**PA3453 UPF0502 protein PA3453, Pseudomonas aeruginosa [Q9HYF3]**

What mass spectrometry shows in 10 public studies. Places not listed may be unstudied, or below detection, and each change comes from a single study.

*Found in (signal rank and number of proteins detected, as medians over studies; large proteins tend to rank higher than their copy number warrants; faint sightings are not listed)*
cultured cells (Pseudomonas aeruginosa with Pseudomonas phage phiKZ) [no. 1200 of 3300 (1 study)]
cultured cells [no. 1200 of 2800 (10 studies, middle half 1100 to 1400)]
intracellular in epithelial cells (Pseudomonas aeruginosa with Homo sapiens) [no. 1900 of 4200 (1 study)]

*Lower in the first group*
carbenicillin (4 h) vs untreated 4 h control, in Pseudomonas aeruginosa clinical isolate LESB58 grown in cation-adjusted Mueller-Hinton broth: 1.8-fold (n=4)